## Splicing factor 3A subunit 1 (Sf3a1), Rattus norvegicus

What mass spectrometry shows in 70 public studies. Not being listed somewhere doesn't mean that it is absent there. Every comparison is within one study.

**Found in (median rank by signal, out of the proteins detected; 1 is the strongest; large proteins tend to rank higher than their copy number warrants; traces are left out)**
R28 cells | no. 130 of 4200 (1 study)
heart primordium | no. 240 of 7200 (1 study)
primitive heart tube | no. 350 of 7100 (1 study)
thymus | no. 270 of 3800 (1 study)
primary hepatocytes | no. 250 of 2200 (1 study)
INS-1 cells | no. 410 of 5000 (1 study)
ovary | no. 420 of 2400 (1 study)
neurointermediate lobe of pituitary | no. 770 of 7400 (2 studies, 660 to 890)
astrocytes | no. 620 of 3700 (1 study)
RCS cells | no. 740 of 3400 (1 study)
cardiomyocyte-neuron co-culture | no. 700 of 2500 (1 study)
INS-1E cells | no. 1200 of 6300 (2 studies, 820 to 1500)
NR8383 cells | no. 1100 of 6000 (1 study)
atrial cardiomyocytes | no. 1000 of 4400 (1 study)
visual cortex | no. 710 of 1900 (1 study)
spermatids | no. 1100 of 4200 (1 study)
cortical neurons | no. 980 of 3300 (2 studies, 900 to 1100)
cultured neuronal cells | no. 1400 of 6300 (1 study)
spermatocytes | no. 1200 of 4300 (1 study)
cardiomyocytes | no. 1100 of 4000 (3 studies, 870 to 1600)
bone marrow mesenchymal stromal cells | no. 1500 of 7300 (1 study)
PC12 cells | no. 1100 of 3700 (2 studies, 1100 to 1200)
Sertoli cells | no. 1200 of 4400 (1 study)
lung | no. 1700 of 7600 (2 studies, 1600 to 1700)
left atrium | no. 1500 of 5600 (1 study)
right atrium | no. 1500 of 5700 (1 study)
prostate | no. 1300 of 3900 (1 study)
ependymal cells | no. 730 of 1100 (1 study)
submandibular gland | no. 1500 of 4700 (1 study)
testis | no. 1500 of 4400 (2 studies, 1200 to 1700)
heart left ventricle | no. 1300 of 3400 (3 studies, 810 to 2700)
kidney | no. 2000 of 7300 (3 studies, 2000 to 2300)
liver | no. 1400 of 3700 (7 studies, 740 to 2100)
cerebellum molecular layer | no. 1700 of 5100 (1 study)
glomerulus | no. 2000 of 6200 (1 study)
left ventricle | no. 1900 of 5400 (1 study)
colon | no. 1100 of 1800 (1 study)
kidney tubules | no. 2000 of 5900 (1 study)
spinal cord | no. 2100 of 6700 (2 studies, 1800 to 2500)
heart | no. 2000 of 5500 (4 studies, 170 to 2700)
medial amygdala | no. 1900 of 4500 (1 study)
right ventricle | no. 2000 of 5300 (1 study)
hippocampus | no. 2100 of 5200 (6 studies, 1400 to 3400)
skeletal muscle | no. 1800 of 3400 (1 study)
medial prefrontal cortex | no. 2200 of 4500 (1 study)
brain | no. 2100 of 3900 (3 studies, 1700 to 2600)
nucleus accumbens | no. 2700 of 5900 (2 studies, 1500 to 3800)
cerebellar white matter | no. 2400 of 4900 (1 study)
trigeminal ganglion | no. 2500 of 4800 (1 study)
oligodendrocyte precursor cells | no. 2100 of 3400 (1 study)
cerebral cortex | no. 2300 of 3900 (1 study)
frontal cortex | no. 3300 of 6700 (1 study)

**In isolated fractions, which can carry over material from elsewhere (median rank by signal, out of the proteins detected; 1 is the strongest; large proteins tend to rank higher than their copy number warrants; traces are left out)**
forebrain, nucleus | no. 220 of 850 (1 study)
INS-1E cells, nucleus | no. 820 of 9300 (1 study)
cardiomyocytes, membranes and myofilaments | no. 360 of 1500 (1 study)
cultured neuronal cells, culture medium | no. 670 of 2900 (1 study)
INS-1E cells, membranes | no. 1300 of 9300 (1 study)
L6 myoblasts, membranes | no. 1400 of 6200 (1 study)

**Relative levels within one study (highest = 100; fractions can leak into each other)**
microvascular fragment spheroids 100, angiotumoroids 58, tumor cell spheroids 43
fractions of INS-1E cells: nucleus 100, membranes 34, whole 32, cytoplasm 13

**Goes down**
angiotumoroid (tumor cells plus microvascular fragments) vs microvascular fragment spheroid [angiotumoroids of primary rat breast tumor cells co-cultured with adipose-derived microvascular fragments in low-attachment culture vs spheroids of rat adipose-derived microvascular fragments grown in low-attachment culture]: 1.6-fold (n=4)

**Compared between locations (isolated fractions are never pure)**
cardiac fibroblasts vs cardiomyocytes [Rattus norvegicus]: 1.9-fold lower (n=3)
cytoplasm vs total lysate [Rattus norvegicus INS-1E cells]: 3.1-fold lower (n=3)
nucleus vs total lysate [Rattus norvegicus INS-1E cells]: 2.9-fold higher (n=3)
right atrium vs right ventricle [heart tissue of rats]: 1.7-fold higher (n=3)
testis vs kidney [Rattus norvegicus]: 1.9-fold higher (n=4)